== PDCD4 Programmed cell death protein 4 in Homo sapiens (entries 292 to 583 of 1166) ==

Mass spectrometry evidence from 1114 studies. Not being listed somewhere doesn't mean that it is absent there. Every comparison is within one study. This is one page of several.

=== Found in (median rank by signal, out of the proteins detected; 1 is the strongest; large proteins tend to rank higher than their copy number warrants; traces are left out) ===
• bronchial epithelial cells  #1600 of 5500 (1 study)
• Hs68 cells  #710 of 1200 (1 study)
• medulloblastoma  #1800 of 7700 (2 studies, 1600 to 2100)
• hESC-derived organoids  #1800 of 7200 (1 study)
• LPS141 cells  #1700 of 6600 (1 study)
• articular chondrocytes  #1800 of 7200 (1 study)
• HEK293T cells  #1600 of 5600 (40 studies, middle half 1200 to 2300)
• dental pulp stem cells  #1400 of 4400 (1 study)
• skull  #1400 of 4200 (2 studies, 1300 to 1500)
• mammary epithelial and breast cancer cell lines  #1400 of 4300 (1 study)
• pericytes  #1700 of 6500 (1 study)
• adrenal gland  #1800 of 6900 (2 studies, 1400 to 2200)
• lymphoma cell lines  #2000 of 9100 (1 study)
• synovial fibroblasts  #1400 of 4100 (2 studies, 1000 to 1700)
• DKFZ-BT66 cells  #1600 of 5700 (1 study)
• iPSC-derived microglia  #1800 of 6700 (2 studies, 1300 to 2200)
• urothelial cells (Homo sapiens with BK polyomavirus)  #1900 of 7500 (1 study)
• enteroids  #1700 of 6300 (1 study)
• lung adenocarcinoma cells  #1800 of 7100 (2 studies, 1000 to 2700)
• MM.1S cells  #1600 of 5600 (8 studies, middle half 1300 to 1900)
• OKF6/TERT1 cells  #1400 of 4100 (1 study)
• pleura  #1600 of 5500 (1 study)
• Huh7 xenograft tumor (Homo sapiens with Mus musculus)  #1500 of 4400 (1 study)
• monocyte-derived mature dendritic cells  #1400 of 3900 (1 study)
• H4 neuroglioma cells  #1300 of 3500 (1 study)
• HCC1937 cells  #1400 of 4100 (1 study)
• embryoid bodies  #1900 of 7200 (1 study)
• SK-MEL-28 cells  #2300 of 11000 (1 study)
• aortic smooth muscle cells  #1600 of 5300 (1 study)
• duodenum  #760 of 1200 (1 study)
• teratoma  #1300 of 3400 (1 study)
• MKL-1 cells (Homo sapiens with Merkel cell polyomavirus)  #1400 of 3900 (1 study)
• cerebral organoids  #1700 of 6100 (7 studies, 600 to 3000)
• SK-N-BE(2)-C cells  #1500 of 4700 (1 study)
• mitral valve  #1200 of 3000 (1 study)
• HepAD38 cells  #1500 of 4400 (1 study)
• 1321N1 cells  #2300 of 11000 (1 study)
• decidua  #980 of 1900 (1 study)
• ovarian clear cell carcinoma cells  #1800 of 6100 (1 study)
• MIA PaCa-2 cells  #1800 of 6100 (9 studies, middle half 1300 to 2800)
• prostate tumor xenograft  #880 of 1500 (1 study)
• PSN1 cells  #2100 of 8900 (1 study)
• KBM-7 cells  #2000 of 7500 (1 study)
• RD cells  #2000 of 7700 (2 studies, 1900 to 2100)
• sperm  #1600 of 5000 (5 studies, 960 to 3200)
• LS174T cells  #1600 of 4700 (2 studies, 1300 to 1900)
• WaGa cells (Homo sapiens with Merkel cell polyomavirus)  #1500 of 4200 (1 study)
• HFFF-TERT fibroblasts  #1900 of 6900 (2 studies, 1900 to 2000)
• skin fibroblasts  #1500 of 3900 (8 studies, middle half 1400 to 1700)
• EA.hy926 cells  #2100 of 7900 (2 studies, 1700 to 2500)
• HFF-1 cells  #2000 of 7200 (2 studies, 1500 to 2500)
• monocytes (Homo sapiens with Zika virus)  #1300 of 2800 (1 study)
• kidney tubular epithelial cells  #2300 of 9200 (1 study)
• hCMEC/D3 cells  #1700 of 5500 (2 studies, 1500 to 2000)
• colon submucosa/wall  #1300 of 3000 (1 study)
• internal thoracic artery endothelial cells  #1300 of 3000 (1 study)
• SK-MEL-2 cells  #1900 of 6600 (1 study)
• intrahepatic cholangiocarcinoma cell lines  #1200 of 2700 (1 study)
• CD8+ CAR-T cells  #1900 of 6400 (1 study)
• bronchoalveolar lavage fluid  #1600 of 4600 (1 study)
• brain microvascular endothelial cells  #1700 of 5100 (4 studies, 1400 to 1900)
• SW1710 cells  #1200 of 2500 (1 study)
• medulloblastoma tumor  #2200 of 8300 (1 study)
• T-REx-293 cells  #2000 of 7100 (2 studies, 1800 to 2200)
• paraganglioma  #1400 of 3500 (1 study)
• pancreatic stroma  #1100 of 2000 (1 study)
• A-498 cells  #2100 of 7400 (1 study)
• K562 cells  #1900 of 6100 (21 studies, middle half 1500 to 2600)
• OMM2.3 cells  #1400 of 3300 (1 study)
• LS1034 cells  #2200 of 7900 (1 study)
• SK-N-SH cells  #1400 of 3300 (1 study)
• cardiac fibroblasts  #1400 of 3200 (2 studies, 1300 to 1500)
• SW620 cells  #2000 of 6700 (4 studies, 1600 to 4500)
• HEL cells  #1800 of 5500 (1 study)
• Hep3B2.1-7 cells  #2000 of 6600 (1 study)
• craniopharyngioma  #1500 of 3600 (1 study)
• gastric cancer cell lines  #2100 of 7500 (1 study)
• Caco-2 cells (Homo sapiens with Severe acute respiratory syndrome coronavirus 2)  #1800 of 5100 (4 studies, 1400 to 2100)
• VL-17A cells  #1900 of 6100 (1 study)
• pancreatic duct-like organoids  #1800 of 5200 (2 studies, 1300 to 2300)
• HPB-ALL cells  #1400 of 3200 (1 study)
• meibomian gland carcinoma cells  #1500 of 3800 (1 study)
• Capan-2 cells  #1700 of 4900 (1 study)
• SEM cells  #2300 of 8100 (1 study)
• lung tumor  #1700 of 4700 (5 studies, 1100 to 3400)
• gingiva  #950 of 1400 (1 study)
• jejunal enteroids  #2100 of 6700 (1 study)
• iPSC-derived cardiac cells  #2100 of 6800 (1 study)
• lung microvascular endothelial cells  #1700 of 4600 (1 study)
• bronchial epithelial cells (Homo sapiens with Severe acute respiratory syndrome-related coronavirus)  #1900 of 5400 (1 study)
• RKO cells  #2000 of 5900 (7 studies, 1600 to 3000)
• mature scar  #960 of 1400 (1 study)
• Purkinje cells  #1500 of 3400 (1 study)
• MCF7 and T47D cells  #2200 of 7400 (1 study)
• BT-474 cells  #2000 of 5800 (4 studies, 1100 to 2600)
• MCF-7 cells  #1800 of 4800 (24 studies, middle half 790 to 2500)
• monocyte-derived mature dendritic cells (Homo sapiens with Human alphaherpesvirus 2)  #1600 of 3900 (1 study)
• HLE-B3 cells  #1700 of 4600 (1 study)
• LP-1 cells  #2300 of 8100 (1 study)
• fibroblasts (Homo sapiens with Murine respirovirus)  #2200 of 7300 (1 study)
• PC-3 cells  #2000 of 5800 (8 studies, middle half 1800 to 2500)
• nasal epithelium ALI culture (Homo sapiens with Severe acute respiratory syndrome coronavirus 2)  #1700 of 4300 (1 study)
• NCI-H929 cells  #2400 of 8500 (1 study)
• U2OS cells  #2200 of 7000 (10 studies, middle half 1800 to 2600)
• Flp-In 293 cells  #2300 of 7700 (1 study)
• Caco-2 cells  #1800 of 4900 (6 studies, 1300 to 2100)
• intestinal epithelial cell monolayers  #1900 of 5500 (1 study)
• blood neutrophils  #1700 of 4100 (5 studies, 700 to 2200)
• cancer-associated fibroblasts  #2100 of 6700 (2 studies, 1600 to 2700)
• P12-ICHIKAWA cells  #1500 of 3300 (1 study)
• D283 Med cells  #2500 of 9600 (1 study)
• A375 cells  #2000 of 5800 (13 studies, middle half 1300 to 2500)
• frontal lobe  #1400 of 3000 (1 study)
• lung  #1500 of 3400 (9 studies, middle half 1300 to 1600)
• OECM-1 cells  #2100 of 6700 (1 study)
• air-liquid interface bronchial epithelial cultures (Homo sapiens with Rhinovirus C)  #1200 of 1900 (1 study)
• kidney tubulointerstitium  #2200 of 6800 (1 study)
• thoracic aorta  #2200 of 6800 (1 study)
• iPSC-derived cardiomyocytes  #2100 of 6400 (4 studies, 1300 to 3700)
• OE33 cells  #1600 of 3700 (1 study)
• urinary bladder  #1000 of 1600 (1 study)
• myospheres  #1300 of 2500 (1 study)
• HSB-2 cells  #1500 of 3300 (1 study)
• fibroblasts  #2000 of 5700 (4 studies, 1600 to 2900)
• foreskin fibroblasts  #1900 of 5100 (2 studies, 1700 to 2100)
• SW1463 cells  #2500 of 8600 (1 study)
• SaOS-2 cells  #2000 of 5400 (2 studies, 1400 to 2500)
• SQ20B cells  #1500 of 3200 (1 study)
• cartilage chondrocytes  #1500 of 3100 (1 study)
• NCI-H292 cells  #1200 of 2000 (1 study)
• patient-derived tumoroids  #2200 of 6600 (1 study)
• temporal artery  #1800 of 4200 (1 study)
• NLF cells  #1600 of 3600 (1 study)
• subcutaneous adipose tissue  #1900 of 4800 (2 studies, 1500 to 2200)
• pancreatic cancer cells  #2200 of 6300 (3 studies, 1100 to 2300)
• A549-ACE2 cells  #2100 of 5700 (2 studies, 1700 to 2500)
• amnion  #1300 of 2100 (1 study)
• 293T cells (Homo sapiens with Severe acute respiratory syndrome coronavirus 2)  #2400 of 7600 (1 study)
• SupT1 cells  #1300 of 2300 (1 study)
• endometrium  #1700 of 4000 (1 study)
• microglia  #2300 of 7200 (1 study)
• monocyte-derived dendritic cells  #1300 of 2100 (1 study)
• HepG2 cells  #2100 of 6000 (20 studies, middle half 1800 to 3100)
• 293T cells  #2000 of 5400 (2 studies, 1700 to 2400)
• iPSC-derived cardiomyocyte differentiation culture  #1800 of 4400 (1 study)
• renal proximal tubular epithelial cells  #2400 of 7500 (1 study)
• liver sinusoidal endothelial cells  #2300 of 6800 (1 study)
• DAOY cells  #2100 of 5900 (2 studies, 1600 to 2700)
• MRC-5 cells  #2100 of 5900 (1 study)
• lung alveoli  #1100 of 1700 (1 study)
• ERα-CALUX cells  #1900 of 4700 (1 study)
• iPS cells  #1800 of 4300 (3 studies, 1800 to 2500)
• valve interstitial cells  #2400 of 7600 (1 study)
• mature monocyte-derived dendritic cells (Homo sapiens with human herpesvirus 2)  #1700 of 3800 (1 study)
• MOLT-16 cells  #1600 of 3400 (1 study)
• melanoma tumor  #1500 of 2700 (1 study)
• NCI-H1975 cells  #2100 of 5500 (2 studies, 1500 to 2700)
• mature monocyte-derived dendritic cells  #1700 of 3800 (1 study)
• pancreatic β-like cell spheroids  #1400 of 2400 (1 study)
• pancreatic tumor epithelium  #1600 of 3200 (1 study)
• trophectoderm-like cells  #2600 of 8600 (1 study)
• HMEC-1 cells  #1700 of 3300 (1 study)
• MelJuSo cells  #2000 of 5000 (2 studies, 1300 to 2700)
• Ishikawa cells  #2100 of 5400 (2 studies, 2100 to 2200)
• HMC3 cells  #2600 of 8100 (2 studies, 2000 to 3200)
• H1792 cells  #1600 of 2900 (1 study)
• granulosa cells  #2100 of 5200 (2 studies, 1400 to 2800)
• LNCaP-abl cells  #1300 of 1900 (1 study)
• RPE1 cells  #2000 of 4600 (3 studies, 1900 to 2500)
• brainstem organoids  #1600 of 3000 (1 study)
• 3D bone model  #1700 of 3300 (1 study)
• seminal vesicle  #1300 of 1800 (1 study)
• Panc 10.05 cells  #2200 of 5500 (1 study)
• CHLA-266 cells  #1600 of 2700 (1 study)
• kidney tubules  #2100 of 5000 (1 study)
• dermal fibroblasts  #2200 of 5300 (8 studies, middle half 1800 to 2700)
• OVCAR-8 cells  #2400 of 6300 (2 studies, 1600 to 3200)
• THP-1 macrophages  #2200 of 5500 (3 studies, 1500 to 3100)
• MD55A3 cells  #2600 of 7700 (1 study)
• SK-BR-3 cells  #2300 of 5700 (2 studies, 1400 to 3100)
• cultured cancer cells  #2800 of 8300 (1 study)
• alveolar type 2 epithelial cells  #1600 of 2600 (1 study)
• OPM-2 cells  #2800 of 8100 (1 study)
• DLD-1 cells  #2100 of 4600 (7 studies, 1600 to 2600)
• renal proximal tubular epithelial cells (Homo sapiens with BK polyomavirus)  #2700 of 7500 (1 study)
• EBC-1 cells  #2200 of 5000 (2 studies, 1300 to 3000)
• SK-OV-3 cells  #1900 of 3900 (2 studies, 1700 to 2200)
• MDA-MB-231 cells  #2300 of 5600 (18 studies, middle half 1600 to 2600)
• C-28/I2 cells  #1900 of 3800 (1 study)
• cardiac microtissue  #1800 of 3300 (1 study)
• meninges  #1700 of 3100 (1 study)
• MOLT-4 cells  #2300 of 5600 (2 studies, 2100 to 2600)
• HPAC cells  #2100 of 4300 (2 studies, 1400 to 2700)
• mesenchymal stem cells  #2600 of 6900 (2 studies, 2500 to 2700)
• A549-hACE2 cells  #2600 of 6700 (1 study)
• liver  #2200 of 4800 (17 studies, middle half 1900 to 2600)
• monocyte-derived mature dendritic cells (Homo sapiens with Human alphaherpesvirus 1)  #2000 of 3900 (1 study)
• pancreatic ductal adenocarcinoma xenograft (Homo sapiens with Mus musculus)  #1700 of 2800 (1 study)
• SK-N-SH cells (Homo sapiens with Severe acute respiratory syndrome coronavirus 2)  #2200 of 4600 (1 study)
• iPSC-derived astrocytes  #2600 of 6800 (4 studies, 1300 to 3600)
• U-87 MG cells  #2300 of 4900 (2 studies, 1600 to 2900)
• cardiac organoids  #2300 of 5200 (2 studies, 2300 to 2400)
• Patu-T cells  #1700 of 2800 (1 study)
• LGG275 astrocytoma cells  #2400 of 5300 (1 study)
• bile duct  #2200 of 4600 (1 study)
• bone marrow stromal stem cells  #2000 of 3700 (1 study)
• keratinocytes  #2100 of 4100 (6 studies, 1600 to 2600)
• iPSC-derived dopaminergic neurons  #3100 of 8800 (1 study)
• SUM159PT cells  #2500 of 5600 (5 studies, 940 to 4500)
• small airway  #1700 of 2600 (1 study)
• iPSC-derived neural cells  #3000 of 8300 (1 study)
• limbal epithelial stem cells  #2100 of 4100 (1 study)
• SNU-423 cells  #2700 of 6600 (1 study)
• bronchial epithelial cells (Homo sapiens with Severe acute respiratory syndrome coronavirus 2)  #2500 of 5400 (1 study)
• bone marrow mesenchymal stem cells  #2500 of 5500 (2 studies, 2200 to 2800)
• QH cells  #2000 of 3500 (1 study)
• iPSC-derived endothelial cells  #2800 of 6700 (1 study)
• cortical plate  #1700 of 2600 (1 study)
• carotid atherosclerotic plaque  #2200 of 4400 (1 study)
• hippocampus  #2500 of 5300 (1 study)
• cytotrophoblast progenitor cells  #1800 of 2900 (1 study)
• cancer cell lines  #2800 of 6600 (1 study)
• SeAx cells  #2000 of 3500 (1 study)
• neutrophils  #1900 of 3000 (3 studies, 1500 to 1900)
• SK-MEL-147 cells  #3100 of 8000 (1 study)
• luminal progenitor cells  #2600 of 5800 (1 study)
• IMR-32 cells  #1900 of 3200 (1 study)
• HAP1 cells  #2900 of 7100 (11 studies, middle half 2100 to 3100)
• HFFF-TERT fibroblasts (Homo sapiens with Vaccinia virus)  #2900 of 6900 (2 studies)
• proximal tubular epithelial cells  #2800 of 6400 (1 study)
• double-positive cells  #2600 of 5800 (1 study)
• aortic valve  #2200 of 3800 (1 study)
• SW48 cells  #2000 of 3400 (1 study)
• HCT116 cells  #2700 of 6100 (22 studies, middle half 1900 to 3800)
• OMM2.5 cells  #2000 of 3400 (1 study)
• KARPAS-45 cells  #2000 of 3400 (1 study)
• glioblastoma cells  #2900 of 6800 (4 studies, 2000 to 4000)
• Hs 578T cells  #2700 of 5800 (1 study)
• HPNE cells  #2500 of 4900 (1 study)
• AsPC-1 cells  #2200 of 4000 (3 studies, 1400 to 4100)
• C3A cells  #2100 of 3400 (1 study)
• SK-N-SH cells (Homo sapiens with West Nile virus)  #2000 of 3200 (1 study)
• bone marrow mesenchymal stromal cells  #2500 of 4800 (2 studies, 2200 to 2700)
• MCF7-TR cells  #2000 of 3100 (1 study)
• Expi293F cells  #2100 of 3400 (1 study)
• hTERT RPE-1 cells  #3200 of 7800 (2 studies, 2800 to 3600)
• iPSC-derived midbrain dopaminergic neurons  #3000 of 6800 (2 studies, 2700 to 3200)
• pancreatic stellate cells  #2300 of 4200 (1 study)
• A375R cells  #2700 of 5600 (1 study)
• adipocytes  #2000 of 3000 (1 study)
• UM-UC-3 cells  #2300 of 4100 (2 studies, 2000 to 2700)
• A549 cells  #3100 of 7100 (20 studies, middle half 2400 to 3600)
• stem cell-derived cerebral organoids  #2700 of 5600 (1 study)
• OV81.2 cells  #3100 of 7200 (1 study)
• primary hepatocytes  #2700 of 5400 (2 studies, 2100 to 3200)
• dentate gyrus  #2600 of 4900 (1 study)
• bladder cancer cell lines  #2600 of 4900 (1 study)
• diffuse intrinsic pontine glioma cells  #2100 of 3300 (1 study)
• SU.86.86 cells  #3300 of 7900 (1 study)
• MRC-5 cells (Homo sapiens with Simian adenovirus Y25 with Severe acute respiratory syndrome coronavirus 2)  #2800 of 5900 (1 study)
• embryonic stem cells  #3200 of 7200 (5 studies, 1600 to 3800)
• CaOV3 cells  #2700 of 5000 (1 study)
• neurons  #2800 of 5800 (1 study)
• HFFF-TERT fibroblasts (Homo sapiens with Human betaherpesvirus 5)  #3100 of 7000 (2 studies, 1900 to 4400)
• HCT-15 cells  #2900 of 5900 (2 studies, 2100 to 3700)
• A673 cells  #2900 of 5900 (2 studies, 2100 to 3700)
• NCI-H2030 cells  #2800 of 5600 (2 studies, 2400 to 3300)
• PNT1A cells  #2700 of 5300 (1 study)
• SK-N-SH cells (Homo sapiens with Japanese encephalitis virus)  #2100 of 3200 (1 study)
• differentiated neurons  #2100 of 3200 (1 study)
• Tig120 fibroblasts  #2200 of 3500 (1 study)
• H9 embryonic stem cells  #2600 of 4600 (1 study)
• SK-HEP-1 cells  #2300 of 3600 (1 study)
• H4 cells  #2700 of 5100 (1 study)
• kidney  #2500 of 4200 (4 studies, 1600 to 4200)
• kidney cortex  #2300 of 3600 (2 studies, 480 to 4100)
• tumor pericytes  #2900 of 5600 (1 study)
• HK-2 cells (Homo sapiens with Severe acute respiratory syndrome coronavirus 2)  #2500 of 4300 (1 study)
• RCC4 cells  #3100 of 6300 (1 study)
• A431/CCKBR cells  #2300 of 3500 (1 study)
• astrocytes  #2400 of 4000 (3 studies, 1600 to 3500)
• hepatocytes  #2400 of 3900 (2 studies, 2200 to 2700)
• femoral artery  #2400 of 3600 (1 study)
• GAMG cells  #3300 of 7000 (2 studies, 2000 to 4500)
• MFM223 and MDA-MB-231 cells  #3300 of 6900 (1 study)
• iPSC-derived myoblasts  #3000 of 5700 (1 study)
• RERF-LC-KJ cells  #2200 of 3300 (1 study)
• Huh7 cells (Homo sapiens with SARS coronavirus)  #3200 of 6500 (1 study)
• right atrium  #2800 of 5200 (2 studies, 2600 to 3100)
• bone marrow mesenchymal progenitor cells  #2300 of 3500 (1 study)
• midbrain organoids  #3100 of 6300 (1 study)
• U251 cells  #3200 of 6600 (2 studies, 2700 to 3800)